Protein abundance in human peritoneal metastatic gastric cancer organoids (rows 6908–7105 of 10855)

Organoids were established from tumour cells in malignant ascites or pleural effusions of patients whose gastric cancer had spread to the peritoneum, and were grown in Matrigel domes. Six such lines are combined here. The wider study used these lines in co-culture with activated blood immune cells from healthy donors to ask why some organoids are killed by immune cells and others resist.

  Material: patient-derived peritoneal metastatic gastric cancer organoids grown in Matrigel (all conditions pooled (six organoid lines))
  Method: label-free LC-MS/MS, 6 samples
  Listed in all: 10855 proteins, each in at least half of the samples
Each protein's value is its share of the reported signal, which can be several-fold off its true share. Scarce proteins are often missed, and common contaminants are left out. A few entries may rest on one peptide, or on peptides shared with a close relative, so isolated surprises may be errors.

ARID4B (AT-rich interactive domain-containing protein 4B): 9.6 ppm; CAMSAP1 (Calmodulin-regulated spectrin-associated protein 1): 9.6 ppm; FBXO4 (F-box only protein 4): 9.6 ppm; ABL2 (Tyrosine-protein kinase ABL2): 9.6 ppm; PTPRS (Receptor-type tyrosine-protein phosphatase S): 9.6 ppm; C1QTNF3 (Complement C1q tumor necrosis factor-related protein 3): 9.6 ppm; TIMP2 (Metalloproteinase inhibitor 2): 9.6 ppm; TENT4B (Terminal nucleotidyltransferase 4B): 9.6 ppm; ZFYVE27 (Protrudin): 9.6 ppm; SHH (Sonic hedgehog protein): 9.6 ppm; MFAP4 (Microfibril-associated glycoprotein 4): 9.6 ppm; ASXL2 (Putative Polycomb group protein ASXL2): 9.6 ppm; ASAP1 (Arf-GAP with SH3 domain, ANK repeat and PH domain-containing protein 1): 9.6 ppm; SMAGP (Small cell adhesion glycoprotein): 9.6 ppm; RAD18 (E3 ubiquitin-protein ligase RAD18): 9.6 ppm; SRGAP2 (SLIT-ROBO Rho GTPase-activating protein 2): 9.6 ppm; NEK6 (Serine/threonine-protein kinase Nek6): 9.6 ppm; INSR (Insulin receptor): 9.5 ppm; EYA3 (Protein phosphatase EYA3): 9.5 ppm; TSEN54 (tRNA-splicing endonuclease subunit Sen54): 9.5 ppm; MAN2C1 (Alpha-mannosidase 2C1): 9.5 ppm; LIMCH1 (LIM and calponin homology domains-containing protein 1): 9.5 ppm; RAB19 (Ras-related protein Rab-19): 9.5 ppm; LARGE2 (Xylosyl- and glucuronyltransferase LARGE2): 9.5 ppm; CCNDBP1 (Cyclin-D1-binding protein 1): 9.5 ppm; SNX30 (Sorting nexin-30): 9.5 ppm; CIR1 (Corepressor interacting with RBPJ 1): 9.5 ppm.
NPRL3 (GATOR1 complex protein NPRL3): 9.5 ppm; ZNF143 (Zinc finger protein 143): 9.5 ppm; SOWAHB (Ankyrin repeat domain-containing protein SOWAHB): 9.5 ppm; BARD1 (BRCA1-associated RING domain protein 1): 9.5 ppm; EGLN3 (Prolyl hydroxylase EGLN3): 9.5 ppm; KLHL11 (Kelch-like protein 11): 9.5 ppm; POLR2J/POLR2J3 (DNA-directed RNA polymerase II subunit RPB11-a): 9.5 ppm; CCDC174 (Coiled-coil domain-containing protein 174): 9.5 ppm; TCF12 (Transcription factor 12): 9.5 ppm; PRSS23 (Serine protease 23): 9.5 ppm; SORL1 (Sortilin-related receptor): 9.5 ppm; PAQR8 (Membrane progestin receptor beta): 9.5 ppm; SLC35F5 (Solute carrier family 35 member F5): 9.5 ppm; MOCS2: 9.5 ppm; RHOD (Rho-related GTP-binding protein RhoD): 9.5 ppm; NBL1 (Neuroblastoma suppressor of tumorigenicity 1): 9.5 ppm; PIP4P2 (Type 2 phosphatidylinositol 4,5-bisphosphate 4-phosphatase): 9.5 ppm; BCL2L2 (Bcl-2-like protein 2): 9.5 ppm; ATF6 (Cyclic AMP-dependent transcription factor ATF-6 alpha): 9.5 ppm; METTL8 (tRNA N(3)-cytidine methyltransferase METTL8, mitochondrial): 9.5 ppm; MT-CYB (Cytochrome b): 9.5 ppm; MME (Neprilysin): 9.4 ppm; EGFL7 (Epidermal growth factor-like protein 7): 9.4 ppm; SEMA3A (Semaphorin-3A): 9.4 ppm; DHX40 (Probable ATP-dependent RNA helicase DHX40): 9.4 ppm; HELZ (Probable helicase with zinc finger domain): 9.4 ppm; WDR89 (WD repeat-containing protein 89): 9.4 ppm.
ZNF629 (Zinc finger protein 629): 9.4 ppm; PADI2 (Protein-arginine deiminase type-2): 9.4 ppm; CYP2C18 (Cytochrome P450 2C18): 9.4 ppm; LMBR1 (Limb region 1 protein homolog): 9.4 ppm; PCYT1B (Choline-phosphate cytidylyltransferase B): 9.4 ppm; HTD2 (Hydroxyacyl-thioester dehydratase type 2, mitochondrial): 9.4 ppm; EML3 (Echinoderm microtubule-associated protein-like 3): 9.4 ppm; SNX18 (Sorting nexin-18): 9.4 ppm; HSP90B2P (Putative endoplasmin-like protein): 9.4 ppm; CENPI (Centromere protein I): 9.4 ppm; CYB5R4 (Cytochrome b5 reductase 4): 9.4 ppm; SKI (Ski oncogene): 9.4 ppm; CYP1A1 (Cytochrome P450 1A1): 9.4 ppm; CRACDL (CRACD-like protein): 9.4 ppm; ADIRF (Adipogenesis regulatory factor): 9.4 ppm; PACS2 (Phosphofurin acidic cluster sorting protein 2): 9.4 ppm; HCLS1 (Hematopoietic lineage cell-specific protein): 9.4 ppm; GTPBP2 (GTP-binding protein 2): 9.4 ppm; CADM4 (Cell adhesion molecule 4): 9.4 ppm; PPM1F (Protein phosphatase 1F): 9.4 ppm; SH2B1 (SH2B adapter protein 1): 9.4 ppm; GSTCD (Glutathione S-transferase C-terminal domain-containing protein): 9.4 ppm; HAUS2 (HAUS augmin-like complex subunit 2): 9.3 ppm; LRRC42 (Leucine-rich repeat-containing protein 42): 9.3 ppm; CYB561 (Transmembrane ascorbate-dependent reductase CYB561): 9.3 ppm; SLC25A46 (Mitochondrial outer membrane protein SLC25A46): 9.3 ppm; MTERF1 (Transcription termination factor 1, mitochondrial): 9.3 ppm.
SEMA4D (Semaphorin-4D): 9.3 ppm; ZNF579 (Zinc finger protein 579): 9.3 ppm; B3GNT5 (Lactosylceramide 1,3-N-acetyl-beta-D-glucosaminyltransferase): 9.3 ppm; RMI2 (RecQ-mediated genome instability protein 2): 9.3 ppm; MT1F (Metallothionein-1F): 9.3 ppm; TMEM161B (Transmembrane protein 161B): 9.3 ppm; CEP76 (Centrosomal protein of 76 kDa): 9.3 ppm; TNFAIP8 (Tumor necrosis factor alpha-induced protein 8): 9.3 ppm; TRIM38 (E3 ubiquitin-protein ligase TRIM38): 9.3 ppm; ZNF292 (Zinc finger protein 292): 9.3 ppm; NSD2 (Histone-lysine N-methyltransferase NSD2): 9.3 ppm; UBE2E2 (Ubiquitin-conjugating enzyme E2 E2): 9.3 ppm; FRG2 (Protein FRG2): 9.3 ppm; BIRC2 (Baculoviral IAP repeat-containing protein 2): 9.3 ppm; RB1CC1 (RB1-inducible coiled-coil protein 1): 9.3 ppm; PTPRC (Receptor-type tyrosine-protein phosphatase C): 9.3 ppm; HAUS7 (HAUS augmin-like complex subunit 7): 9.3 ppm; METTL5 (rRNA N(6)-adenosine-methyltransferase METTL5): 9.3 ppm; BRMS1 (Breast cancer metastasis-suppressor 1): 9.3 ppm; SLC18B1 (MFS-type transporter SLC18B1): 9.3 ppm; PHETA1 (Sesquipedalian-1): 9.3 ppm; PTEN (Phosphatidylinositol 3,4,5-trisphosphate 3-phosphatase and dual-specificity protein phosphatase PTEN): 9.3 ppm; MB21D2 (Nucleotidyltransferase MB21D2): 9.3 ppm; FBXO21 (F-box only protein 21): 9.3 ppm; ST6GAL1 (Beta-galactoside alpha-2,6-sialyltransferase 1): 9.2 ppm; ILRUN (Protein ILRUN): 9.2 ppm; TUT1 (Speckle targeted PIP5K1A-regulated poly(A) polymerase): 9.2 ppm.
AGGF1 (Angiogenic factor with G patch and FHA domains 1): 9.2 ppm; TREX1 (Three-prime repair exonuclease 1): 9.2 ppm; LRRIQ1 (Leucine-rich repeat- and IQ domain-containing protein 1): 9.2 ppm; STEAP1 (STEAP1 protein): 9.2 ppm; ATXN3 (Ataxin-3): 9.2 ppm; NUDT6 (Nucleoside diphosphate-linked moiety X motif 6): 9.2 ppm; DNAH9 (Dynein axonemal heavy chain 9): 9.2 ppm; KCNN4 (Intermediate conductance calcium-activated potassium channel protein 4): 9.2 ppm; BCLAF3 (BCLAF1 and THRAP3 family member 3): 9.2 ppm; EDEM2 (ER degradation-enhancing alpha-mannosidase-like protein 2): 9.2 ppm; CTSV (Cathepsin L2): 9.2 ppm; VPS35L (VPS35 endosomal protein-sorting factor-like): 9.2 ppm; PGLYRP2 (N-acetylmuramoyl-L-alanine amidase): 9.2 ppm; SLC66A2 (Solute carrier family 66 member 2): 9.2 ppm; PLEKHD1 (Pleckstrin homology domain-containing family D member 1): 9.2 ppm; ECD (Protein ecdysoneless homolog): 9.2 ppm; GPATCH11 (G patch domain-containing protein 11): 9.2 ppm; HSPA12A (Heat shock 70 kDa protein 12A): 9.2 ppm; RTL8A (Retrotransposon Gag-like protein 8A): 9.2 ppm; SERINC1 (Serine incorporator 1): 9.2 ppm; CNTNAP5 (Contactin-associated protein-like 5): 9.1 ppm; FABP3 (Fatty acid-binding protein, heart): 9.1 ppm; TTF1 (Transcription termination factor 1): 9.1 ppm; NET1 (Neuroepithelial cell-transforming gene 1 protein): 9.1 ppm; CYTH1 (Cytohesin-1): 9.1 ppm; TRIM32 (E3 ubiquitin-protein ligase TRIM32): 9.1 ppm; IQCG (Dynein regulatory complex protein 9): 9.1 ppm.
USP13 (Ubiquitin carboxyl-terminal hydrolase 13): 9.1 ppm; AP3S2 (AP-3 complex subunit sigma-2): 9.1 ppm; PEX10 (Peroxisome biogenesis factor 10): 9.1 ppm; ANKRD54 (Ankyrin repeat domain-containing protein 54): 9.1 ppm; SPAG5 (Sperm-associated antigen 5): 9.1 ppm; ZNF281 (Zinc finger protein 281): 9.1 ppm; CDK11A (Cyclin-dependent kinase 11A): 9.1 ppm; CKAP2L (Cytoskeleton-associated protein 2-like): 9.1 ppm; NRP2 (Neuropilin-2): 9.1 ppm; ING2 (Inhibitor of growth protein 2): 9.1 ppm; CDC37L1 (Hsp90 co-chaperone Cdc37-like 1): 9.1 ppm; EXTL2 (Exostosin-like 2): 9.1 ppm; NRBF2 (Nuclear receptor-binding factor 2): 9.1 ppm; TNIP2 (TNFAIP3-interacting protein 2): 9.1 ppm; PMM1 (Phosphomannomutase 1): 9.1 ppm; NOMO1 (BOS complex subunit NOMO1): 9.1 ppm; HOMER1 (Homer protein homolog 1): 9.1 ppm; SLC19A1 (Reduced folate transporter): 9.1 ppm; TCN1 (Transcobalamin-1): 9.1 ppm; KLF3 (Krueppel-like factor 3): 9.1 ppm; CENPS (Centromere protein S): 9.1 ppm; ALS2 (Alsin): 9.1 ppm; TPD52L1 (Tumor protein D53): 9.1 ppm; SPIRE1 (Protein spire homolog 1): 9.1 ppm; CASTOR2 (Cytosolic arginine sensor for mTORC1 subunit 2): 9.1 ppm; FHIP1A (FHF complex subunit HOOK-interacting protein 1A): 9 ppm; TOMM5 (Mitochondrial import receptor subunit TOM5 homolog): 9 ppm.
MFSD11 (UNC93-like protein MFSD11): 9 ppm; CMPK2 (UMP-CMP kinase 2, mitochondrial): 9 ppm; FBXO11 (F-box only protein 11): 9 ppm; ZSCAN18 (Zinc finger and SCAN domain-containing protein 18): 9 ppm; CBL (E3 ubiquitin-protein ligase CBL): 9 ppm; GTPBP8 (GTP-binding protein 8): 9 ppm; OFD1 (Centriole and centriolar satellite protein OFD1): 9 ppm; AMN1 (Protein AMN1 homolog): 9 ppm; C15orf39 (Uncharacterized protein C15orf39): 9 ppm; STK35 (Serine/threonine-protein kinase 35): 9 ppm; DDX43 (Probable ATP-dependent RNA helicase DDX43): 9 ppm; CASP2 (Caspase-2): 9 ppm; INO80E (INO80 complex subunit E): 9 ppm; DIP2A (Disco-interacting protein 2 homolog A): 9 ppm; CHIC2 (Cysteine-rich hydrophobic domain-containing protein 2): 9 ppm; CENPH (Centromere protein H): 9 ppm; MFSD3 (Major facilitator superfamily domain-containing protein 3): 9 ppm; CHTF8 (Chromosome transmission fidelity protein 8 homolog): 9 ppm; TOP3A (DNA topoisomerase 3-alpha): 9 ppm; ZNF668 (Zinc finger protein 668): 9 ppm; MINDY4 (Probable ubiquitin carboxyl-terminal hydrolase MINDY-4): 8.9 ppm; ARHGAP10 (Rho GTPase-activating protein 10): 8.9 ppm; COL5A1 (Collagen alpha-1(V) chain): 8.9 ppm; PARVB (Beta-parvin): 8.9 ppm; PHF20L1 (PHD finger protein 20-like protein 1): 8.9 ppm; PAN3 (PAN2-PAN3 deadenylation complex subunit PAN3): 8.9 ppm; CCM2 (Cerebral cavernous malformations 2 protein): 8.9 ppm.
CENPT (Centromere protein T): 8.9 ppm; RYBP (RING1 and YY1-binding protein): 8.9 ppm; LIAS (Lipoyl synthase, mitochondrial): 8.9 ppm; BCL3 (B-cell lymphoma 3 protein): 8.9 ppm; KMT2B (Histone-lysine N-methyltransferase 2B): 8.9 ppm; FANCD2 (Fanconi anemia group D2 protein): 8.9 ppm; MYRF (Myelin regulatory factor): 8.9 ppm; VEGFA (Vascular endothelial growth factor A, long form): 8.9 ppm; ATP2B3 (Plasma membrane calcium-transporting ATPase 3): 8.9 ppm.